**Saccharomyces cerevisiae EAP1 (Protein EAP1) [P36041]**

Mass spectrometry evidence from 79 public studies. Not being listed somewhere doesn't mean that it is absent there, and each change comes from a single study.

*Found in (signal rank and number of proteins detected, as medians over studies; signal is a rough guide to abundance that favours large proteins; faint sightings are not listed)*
colonies	no. 870 of 2500 (1 study)
cultured cells	no. 1300 of 3200 (68 studies, middle half 1000 to 1400)
meiotic cells	no. 1100 of 2600 (1 study)

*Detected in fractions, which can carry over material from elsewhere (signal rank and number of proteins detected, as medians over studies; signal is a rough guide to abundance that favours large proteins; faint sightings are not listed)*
cultured cells, 78,000 g pellet	no. 580 of 2800 (1 study)
cultured cells, soluble fraction	no. 780 of 2700 (1 study)
cultured cells, insoluble fraction	no. 890 of 3200 (1 study)
cultured cells, 24,000 g pellet	no. 930 of 3400 (1 study)
cultured cells, 12,000 g pellet	no. 1000 of 3600 (1 study)

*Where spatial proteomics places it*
cytosol	yeast cells
nucleus (UniProt gives cytoplasm)	yeast cells

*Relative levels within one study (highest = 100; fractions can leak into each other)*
fractions of cultured cells: whole 100, crude membranes 86, ER membranes, Rtn1 immunoisolation 21, carbonate-washed membranes 18
fractions of cultured cells: 30 kDa filter retentate 100, 50 kDa filter retentate 63, 100 kDa filter retentate 27
fractions of cultured cells: 78,000 g pellet 100, cytosol 73, 12,000 g pellet 66, 24,000 g pellet 64, down to 1,000 g pellet 44

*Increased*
prior heat shock vs no heat shock, 1 h glucose starvation, in haploid Saccharomyces cerevisiae cells grown in SCD medium: 1.6-fold (n=4)

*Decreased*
nitrogen limitation (C/N 30) vs carbon limitation, in Saccharomyces cerevisiae chemostat cultures at dilution rate 0.2 per hour: 1.6-fold (n=2)
nitrogen limitation (C/N 50) vs carbon limitation, in Saccharomyces cerevisiae chemostat cultures at dilution rate 0.2 per hour: 1.7-fold (n=2)
42 °C for 30 min vs 25 °C, Hsf1-depleted Msn2/4-deleted cells, in Saccharomyces cerevisiae anchor-away strain cells: 1.5-fold (n=3)

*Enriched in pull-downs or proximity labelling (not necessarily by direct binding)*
His-Hsc82 pull-down vs untagged strain pull-down, in cobalt-affinity pull-downs from UV-irradiated Saccharomyces cerevisiae W303 cells: 2.6-fold (n=3)

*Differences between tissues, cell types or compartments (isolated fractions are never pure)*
Elo3-isolated ER membranes vs whole cell lysate, in Saccharomyces cerevisiae cells expressing Elo3 bait grown in SCD complete medium: 3.4-fold lower (n=3)
Rtn1-isolated ER membranes vs whole cell lysate, in Saccharomyces cerevisiae cells expressing Rtn1 bait grown in SCD complete medium: 3.6-fold lower (n=3)

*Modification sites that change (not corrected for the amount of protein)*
S198 phosphorylation (P36041): nocodazole mitotic arrest (90 min) vs early S-phase (30 min) after release from G1, in W303 Saccharomyces cerevisiae cells synchronized in G1 with alpha factor and released: 1.5-fold higher (n=3)
S227 phosphorylation (P36041): starvation vs exponential growth, in Saccharomyces cerevisiae BY4741 cells: 31-fold higher (n=2)
S263 phosphorylation (P36041): 8 days of starvation vs exponential growth, both untreated, in Saccharomyces cerevisiae cells grown in SD medium: 11-fold higher (n=3)
S263 phosphorylation (P36041): starvation vs exponential growth, in Saccharomyces cerevisiae BY4741 cells: 3-fold higher (n=2)
S281 phosphorylation (P36041): rapamycin for 1 h vs untreated, in npr1 deletion cells, in Saccharomyces cerevisiae cells grown in synthetic dextrose complete medium: 1.8-fold lower (n=3)
S281 phosphorylation (P36041): nitrogen starvation vs exponential growth, wild type, in Saccharomyces cerevisiae wild-type cells grown in synthetic dextrose complete medium: 6.1-fold lower (n=6)
S282 phosphorylation (P36041): nitrogen starvation vs exponential growth, wild type, in Saccharomyces cerevisiae wild-type cells grown in synthetic dextrose complete medium: 2.9-fold lower (n=6)
S282 phosphorylation (P36041): starvation vs exponential growth, in Saccharomyces cerevisiae BY4741 cells: 8.5-fold higher (n=2)
S30 phosphorylation (P36041): 8 days of starvation vs exponential growth, both untreated, in Saccharomyces cerevisiae cells grown in SD medium: quantified only in day 8 untreated (n=3)
S30 phosphorylation (P36041): nitrogen starvation vs exponential growth, wild type, in Saccharomyces cerevisiae wild-type cells grown in synthetic dextrose complete medium: 4.7-fold lower (n=6)
S30 phosphorylation (P36041): starvation vs exponential growth, in Saccharomyces cerevisiae BY4741 cells: 45-fold higher (n=2)
S327 phosphorylation (P36041): PKA inhibitor vs untreated, in exponential growth, in Saccharomyces cerevisiae cells grown in SD medium: 3.4-fold higher (n=3)
S327 phosphorylation (P36041): 8 days of starvation vs exponential growth, both untreated, in Saccharomyces cerevisiae cells grown in SD medium: 3.9-fold higher (n=3)
S327 phosphorylation (P36041): heat shock vs exponential growth, both untreated, in Saccharomyces cerevisiae cells grown in SD medium: 2.2-fold higher (n=3)
S327 phosphorylation (P36041): starvation vs exponential growth, in Saccharomyces cerevisiae BY4741 cells: 4.6-fold higher (n=2)
S338 phosphorylation (P36041): rapamycin for 1 h vs untreated, in npr1 deletion cells, in Saccharomyces cerevisiae cells grown in synthetic dextrose complete medium: 1.7-fold lower (n=3)
S338 phosphorylation (P36041): nitrogen starvation vs exponential growth, wild type, in Saccharomyces cerevisiae wild-type cells grown in synthetic dextrose complete medium: 3.2-fold lower (n=6)
S339 phosphorylation (P36041): rapamycin for 1 h vs untreated, in npr1 deletion cells, in Saccharomyces cerevisiae cells grown in synthetic dextrose complete medium: 1.9-fold lower (n=3)
S339 phosphorylation (P36041): nitrogen starvation vs exponential growth, wild type, in Saccharomyces cerevisiae wild-type cells grown in synthetic dextrose complete medium: 3.7-fold lower (n=6)
S344 phosphorylation (P36041): nitrogen starvation vs exponential growth, wild type, in Saccharomyces cerevisiae wild-type cells grown in synthetic dextrose complete medium: 4.1-fold lower (n=6)
S387 phosphorylation (P36041): rapamycin for 1 h vs untreated, in npr1 deletion cells, in Saccharomyces cerevisiae cells grown in synthetic dextrose complete medium: 2.8-fold higher (n=3)
S387 phosphorylation (P36041): nitrogen starvation vs exponential growth, wild type, in Saccharomyces cerevisiae wild-type cells grown in synthetic dextrose complete medium: 3.4-fold higher (n=6)
S387 phosphorylation (P36041): starvation vs exponential growth, in Saccharomyces cerevisiae BY4741 cells: 3-fold higher (n=2)
T302 phosphorylation (P36041): 8 days of starvation vs exponential growth, both untreated, in Saccharomyces cerevisiae cells grown in SD medium: quantified only in day 8 untreated (n=3)
T372 phosphorylation (P36041): rim15 deletion vs wild type, both treated with rapamycin for 1 h, in Saccharomyces cerevisiae cells grown in synthetic dextrose complete medium: 2.5-fold lower (n=3)
T372 phosphorylation (P36041): rapamycin for 1 h vs untreated, in npr1 deletion cells, in Saccharomyces cerevisiae cells grown in synthetic dextrose complete medium: 1.8-fold higher (n=3)
T372 phosphorylation (P36041): nitrogen starvation vs exponential growth, wild type, in Saccharomyces cerevisiae wild-type cells grown in synthetic dextrose complete medium: 2.9-fold lower (n=6)
T391 phosphorylation (P36041): rapamycin for 1 h vs untreated, in npr1 deletion cells, in Saccharomyces cerevisiae cells grown in synthetic dextrose complete medium: 2.4-fold higher (n=3)
T391 phosphorylation (P36041): PKA inhibitor vs untreated, in exponential growth, in Saccharomyces cerevisiae cells grown in SD medium: 2.1-fold higher (n=3)
T391 phosphorylation (P36041): 8 days of starvation vs exponential growth, both untreated, in Saccharomyces cerevisiae cells grown in SD medium: 1.6-fold higher (n=3)
T391 phosphorylation (P36041): nitrogen starvation vs exponential growth, wild type, in Saccharomyces cerevisiae wild-type cells grown in synthetic dextrose complete medium: 2.9-fold higher (n=6)
T391 phosphorylation (P36041): starvation vs exponential growth, in Saccharomyces cerevisiae BY4741 cells: 3.3-fold higher (n=2)